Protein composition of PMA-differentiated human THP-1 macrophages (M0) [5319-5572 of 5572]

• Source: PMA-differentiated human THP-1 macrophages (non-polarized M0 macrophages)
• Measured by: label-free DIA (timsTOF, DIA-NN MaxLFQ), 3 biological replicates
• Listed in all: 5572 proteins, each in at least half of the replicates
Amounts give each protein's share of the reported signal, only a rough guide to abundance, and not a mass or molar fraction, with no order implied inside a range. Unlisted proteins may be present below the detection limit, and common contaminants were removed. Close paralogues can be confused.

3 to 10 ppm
Gene,Description
AAR2,Protein AAR2 homolog
ABHD15,Protein ABHD15
ACP5,Tartrate-resistant acid phosphatase type 5
AFF4,AF4/FMR2 family member 4
AKT1,RAC-alpha serine/threonine-protein kinase
ANGEL1,Protein angel homolog 1
APBA3,Amyloid-beta A4 precursor protein-binding family A member 3
ARHGAP12,Rho GTPase-activating protein 12
ATG13,Autophagy-related protein 13
BLTP3B,Bridge-like lipid transfer protein family member 3B
BRMS1,Breast cancer metastasis-suppressor 1
BTN3A3,Butyrophilin subfamily 3 member A3
C1orf52,UPF0690 protein C1orf52
C2CD2L,Phospholipid transfer protein C2CD2L
CALCOCO1,Calcium-binding and coiled-coil domain-containing protein 1
CBS,Cystathionine beta-synthase
CD70,CD70 antigen
CEP131,Centrosomal protein of 131 kDa
CFD,Complement factor D
CHAF1B,Chromatin assembly factor 1 subunit B
CHD1,Chromodomain-helicase-DNA-binding protein 1
CHKB,Choline/ethanolamine kinase
CHPF,Chondroitin sulfate synthase 2
CHUK,Inhibitor of nuclear factor kappa-B kinase subunit alpha
CNOT8,CCR4-NOT transcription complex subunit 8
CNPY4,Protein canopy homolog 4
COQ3,"Ubiquinone biosynthesis O-methyltransferase, mitochondrial"
CRABP1,Cellular retinoic acid-binding protein 1
CRBN,Protein cereblon
CREBBP,CREB-binding protein
CRYBG1,Beta/gamma crystallin domain-containing protein 1
CYP1B1,Cytochrome P450 1B1
DAXX,Death domain-associated protein 6
DGCR8,Microprocessor complex subunit DGCR8
DOCK7,Dedicator of cytokinesis protein 7
DPH5,Diphthine methyl ester synthase
DTWD1,tRNA-uridine aminocarboxypropyltransferase 1
DYRK1A,Dual specificity tyrosine-phosphorylation-regulated kinase 1A
ECD,Protein ecdysoneless homolog
EEF1AKMT2,EEF1A lysine methyltransferase 2
EIF4ENIF1,Eukaryotic translation initiation factor 4E transporter
ELP6,Elongator complex protein 6
EMB,Embigin
ENDOG,"Endonuclease G, mitochondrial"
EPB41L1,Band 4.1-like protein 1
FAM234A,Protein FAM234A
FBXL15,F-box/LRR-repeat protein 15
FBXL8,F-box/LRR-repeat protein 8
FBXW11,F-box/WD repeat-containing protein 11
FCSK,L-fucose kinase
FOXP4,Forkhead box protein P4
FPGS,"Folylpolyglutamate synthase, mitochondrial"
GIMAP1,GTPase IMAP family member 1
GOLT1B,Vesicle transport protein GOT1B
GPAM,"Glycerol-3-phosphate acyltransferase 1, mitochondrial"
GPCPD1,Glycerophosphocholine phosphodiesterase GPCPD1
GPN1,GPN-loop GTPase 1
GPR180,Integral membrane protein GPR180
GPRIN3,G protein-regulated inducer of neurite outgrowth 3
GTF2E1,General transcription factor IIE subunit 1
GTF2E2,Transcription initiation factor IIE subunit beta
GTF3C6,General transcription factor 3C polypeptide 6
GUF1,"Translation factor GUF1, mitochondrial"
HDAC7,Histone deacetylase 7
HEATR6,HEAT repeat-containing protein 6
HECTD4,Probable E3 ubiquitin-protein ligase HECTD4
HERC1,Probable E3 ubiquitin-protein ligase HERC1
HMGN5,High mobility group nucleosome-binding domain-containing protein 5
HPS3,BLOC-2 complex member HPS3
IFT122,Intraflagellar transport protein 122 homolog
INO80,Chromatin-remodeling ATPase INO80
IRF8,Interferon regulatory factor 8
KCTD5,BTB/POZ domain-containing protein KCTD5
KDM1B,Lysine-specific histone demethylase 2
KIFC1,Kinesin-like protein KIFC1
KLHL26,Kelch-like protein 26
KMT2B,Histone-lysine N-methyltransferase 2B
KPTN,KICSTOR complex protein kaptin
LGALS3BP,Galectin-3-binding protein
MAD2L1BP,MAD2L1-binding protein
MANEA,"Glycoprotein endo-alpha-1,2-mannosidase"
MAP3K3,Mitogen-activated protein kinase kinase kinase 3
MAP4K5,Mitogen-activated protein kinase kinase kinase kinase 5
MARCKSL1,MARCKS-related protein
MCRIP2,MAPK regulated corepressor interacting protein 2
MCRS1,Microspherule protein 1
MED22,Mediator of RNA polymerase II transcription subunit 22
MED26,Mediator of RNA polymerase II transcription subunit 26
MED28,Mediator of RNA polymerase II transcription subunit 28
METTL15,12S rRNA N(4)-cytidine methyltransferase METTL15
METTL17,"Ribosome assembly protein METTL17, mitochondrial"
MID1IP1,Mid1-interacting protein 1
MITD1,MIT domain-containing protein 1
MKLN1,Muskelin
MPHOSPH6,M-phase phosphoprotein 6
MPV17,Mitochondrial inner membrane protein Mpv17
MPV17L2,Mpv17-like protein 2
MPZL1,Myelin protein zero-like protein 1
MRM2,"rRNA methyltransferase 2, mitochondrial"
MRPS18C,Small ribosomal subunit protein bS18m
MRS2,"Magnesium transporter MRS2 homolog, mitochondrial"
MTF2,Metal-response element-binding transcription factor 2
MTG2,Mitochondrial ribosome-associated GTPase 2
MTNAP1,Mitochondrial nucleoid-associated protein 1
MYL9,Myosin regulatory light polypeptide 9
NCAPD2,Condensin complex subunit 1
NFRKB,Nuclear factor related to kappa-B-binding protein
NFXL1,NF-X1-type zinc finger protein NFXL1
NFYA,Nuclear transcription factor Y subunit alpha
NME6,Nucleoside diphosphate kinase 6
NOM1,Nucleolar MIF4G domain-containing protein 1
NOMO1,BOS complex subunit NOMO1
NSL1,Kinetochore-associated protein NSL1 homolog
NSMCE1,Non-structural maintenance of chromosomes element 1 homolog
NUDT12,NAD-capped RNA hydrolase NUDT12
NUDT18,8-oxo-dGDP phosphatase NUDT18
NUS1,Dehydrodolichyl diphosphate synthase complex subunit NUS1
OSGEPL1,"tRNA N6-adenosine threonylcarbamoyltransferase, mitochondrial"
OXNAD1,Oxidoreductase NAD-binding domain-containing protein 1
PAK4,Serine/threonine-protein kinase PAK 4
PARG,Poly(ADP-ribose) glycohydrolase
PARVB,Beta-parvin
PBX2,Pre-B-cell leukemia transcription factor 2
PDCD2L,Programmed cell death protein 2-like
PHAF1,Phagosome assembly factor 1
PHF10,PHD finger protein 10
PIAS1,E3 SUMO-protein ligase PIAS1
POLA2,DNA polymerase alpha subunit B
POLR1H,DNA-directed RNA polymerase I subunit RPA12
POMK,Protein O-mannose kinase
PPFIBP2,Liprin-beta-2
PPP2R1B,Serine/threonine-protein phosphatase 2A 65 kDa regulatory subunit A beta isoform
PRIM2,DNA primase large subunit
PTEN,"Phosphatidylinositol 3,4,5-trisphosphate 3-phosphatase and dual-specificity protein phosphatase PTEN"
R3HCC1,R3H and coiled-coil domain-containing protein 1
RAB44,Ras-related protein Rab-44
RAD1,Cell cycle checkpoint protein RAD1
RASSF4,Ras association domain-containing protein 4
RBM45,RNA-binding protein 45
RBM4B,RNA-binding protein 4B
RBMXL1,"RNA binding motif protein, X-linked-like-1"
RC3H1,Roquin-1
RECQL5,ATP-dependent DNA helicase Q5
RGP1,RAB6A-GEF complex partner protein 2
RGS14,Regulator of G-protein signaling 14
RICTOR,Rapamycin-insensitive companion of mTOR
RINL,Ras and Rab interactor-like protein
RIOK2,Serine/threonine-protein kinase RIO2
RNASE2,Non-secretory ribonuclease
RNF149,E3 ubiquitin-protein ligase RNF149
RPAP2,Putative RNA polymerase II subunit B1 CTD phosphatase RPAP2
RSBN1L,Lysine-specific demethylase RSBN1L
SAMD1,Sterile alpha motif domain-containing protein 1
SAMD9,Sterile alpha motif domain-containing protein 9
SEC22A,Vesicle-trafficking protein SEC22a
SELPLG,P-selectin glycoprotein ligand 1
SENP1,Sentrin-specific protease 1
SEPTIN10,Septin-10
SETMAR,Histone-lysine N-methyltransferase SETMAR
SIGLEC1,Sialoadhesin
SLC12A2,Solute carrier family 12 member 2
SLC15A4,Solute carrier family 15 member 4
SLC20A2,Sodium-dependent phosphate transporter 2
SLC4A7,Sodium bicarbonate cotransporter 3
SLC5A6,Sodium-dependent multivitamin transporter
SLC7A6OS,Probable RNA polymerase II nuclear localization protein SLC7A6OS
SLU7,Pre-mRNA-splicing factor SLU7
SLX9,Ribosome biogenesis protein SLX9 homolog
SMC5,Structural maintenance of chromosomes protein 5
SMC6,Structural maintenance of chromosomes protein 6
SMG5,Nonsense-mediated mRNA decay factor SMG5
SP2,Transcription factor Sp2
SPECC1,Cytospin-B
SPECC1L,Cytospin-A
SPRY2,Protein sprouty homolog 2
SSH3,Protein phosphatase Slingshot homolog 3
STIM2,Stromal interaction molecule 2
SZT2,KICSTOR complex protein SZT2
TADA3,Transcriptional adapter 3
TAF5L,TAF5-like RNA polymerase II p300/CBP-associated factor-associated factor 65 kDa subunit 5L
TARS3,"Threonine--tRNA ligase 2, cytoplasmic"
TBC1D2,TBC1 domain family member 2A
TBC1D20,TBC1 domain family member 20
TCTN3,Tectonic-3
TFPT,TCF3 fusion partner
THBD,Thrombomodulin
THBS1,Thrombospondin-1
TLK1,Serine/threonine-protein kinase tousled-like 1
TLR8,Toll-like receptor 8
TMA16,Translation machinery-associated protein 16
TMEM143,Transmembrane protein 143
TMEM222,Transmembrane protein 222
TOP3A,DNA topoisomerase 3-alpha
TPRN,Taperin
TPX2,Targeting protein for Xklp2
TSC1,Hamartin
TTC19,"Tetratricopeptide repeat protein 19, mitochondrial"
TTC9C,Tetratricopeptide repeat protein 9C
TYW5,tRNA wybutosine-synthesizing protein 5
UBE2G1,Ubiquitin-conjugating enzyme E2 G1
UBE3B,Ubiquitin-protein ligase E3B
UHRF1,E3 ubiquitin-protein ligase UHRF1
UIMC1,BRCA1-A complex subunit RAP80
ULK3,Serine/threonine-protein kinase ULK3
UMAD1,UBAP1-MVB12-associated (UMA)-domain containing protein 1
USP32,Ubiquitin carboxyl-terminal hydrolase 32
VAMP4,Vesicle-associated membrane protein 4
VPS37B,Vacuolar protein sorting-associated protein 37B
WDR47,WD repeat-containing protein 47
WDSUB1,"WD repeat, SAM and U-box domain-containing protein 1"
YIF1A,Protein YIF1A
ZBTB33,Transcriptional regulator Kaiso
ZBTB7A,Zinc finger and BTB domain-containing protein 7A
ZFC3H1,Zinc finger C3H1 domain-containing protein
ZMYND11,Zinc finger MYND domain-containing protein 11
ZNF143,Zinc finger protein 143
ZNF217,Zinc finger protein 217
ZNF280C,Zinc finger protein 280C
ZNF280D,Zinc finger protein 280D
ZNF318,Zinc finger protein 318
ZNF451,E3 SUMO-protein ligase ZNF451
ZNF609,Zinc finger protein 609
ZNF768,Zinc finger protein 768
ZNF830,Zinc finger protein 830

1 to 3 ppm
Gene,Protein
ADCK1,AarF domain-containing protein kinase 1
AGAP3,"Arf-GAP with GTPase, ANK repeat and PH domain-containing protein 3"
ARK2N,Protein ARK2N
ASMTL,Probable bifunctional dTTP/UTP pyrophosphatase/methyltransferase protein
ATF2,Cyclic AMP-dependent transcription factor ATF-2
ATF7,Cyclic AMP-dependent transcription factor ATF-7
BCL2,Apoptosis regulator Bcl-2
C19orf47,Uncharacterized protein C19orf47
CCDC50,Coiled-coil domain-containing protein 50
CDK5RAP1,Mitochondrial tRNA methylthiotransferase CDK5RAP1
CEP41,Centrosomal protein of 41 kDa
CLASRP,CLK4-associating serine/arginine rich protein
DCAF6,DDB1- and CUL4-associated factor 6
GPSM3,G-protein-signaling modulator 3
GTF2H1,General transcription factor IIH subunit 1
HIGD2A,"HIG1 domain family member 2A, mitochondrial"
HIRIP3,HIRA-interacting protein 3
MAP3K1,Mitogen-activated protein kinase kinase kinase 1
MXRA7,Matrix-remodeling-associated protein 7
NABP2,SOSS complex subunit B1
NXT1,NTF2-related export protein 1
OPTN,Optineurin
PRKAB2,5'-AMP-activated protein kinase subunit beta-2
PRORP,Mitochondrial ribonuclease P catalytic subunit
RNF146,E3 ubiquitin-protein ligase RNF146
SARAF,Store-operated calcium entry-associated regulatory factor
TLE1,Transducin-like enhancer protein 1
TSPYL1,Testis-specific Y-encoded-like protein 1
UBE2J2,Ubiquitin-conjugating enzyme E2 J2
ZNF574,Zinc finger protein 574